== Hat1 (Histone acetyltransferase type B catalytic subunit) in Drosophila melanogaster [Q0KIB3] ==

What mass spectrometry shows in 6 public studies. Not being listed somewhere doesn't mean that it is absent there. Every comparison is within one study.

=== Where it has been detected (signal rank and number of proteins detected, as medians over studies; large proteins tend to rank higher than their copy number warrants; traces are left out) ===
- S2 cells (Drosophila melanogaster with Cricket paralysis virus) — #560 of 1400 (1 study)
- S2 cells — #590 of 1400 (1 study)
- embryo — #940 of 1600 (1 study)
- prepupa — #2800 of 6900 (1 study)
- larva — #2800 of 5100 (2 studies, 2300 to 3200)

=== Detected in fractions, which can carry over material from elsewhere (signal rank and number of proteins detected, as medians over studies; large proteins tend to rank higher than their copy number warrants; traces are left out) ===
- L2-4 cells, cytoplasm — #400 of 3300 (1 study)
- L2-4 cells, membranes — #730 of 3900 (1 study)
- L2-4 cells, soluble nuclear extract — #810 of 3800 (1 study)
- L2-4 cells, chromatin — #780 of 3400 (1 study)

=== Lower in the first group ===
- P. entomophila infection (6 h) vs uninfected [dissected guts of adult male Drosophila melanogaster]: 1.6× (n=5)
- P. entomophila infection (16 h) vs uninfected [dissected guts of adult male Drosophila melanogaster]: 1.7× (n=5)
- P. entomophila infection (16 h) vs uninfected [dissected guts of adult female Drosophila melanogaster]: 1.6× (n=5)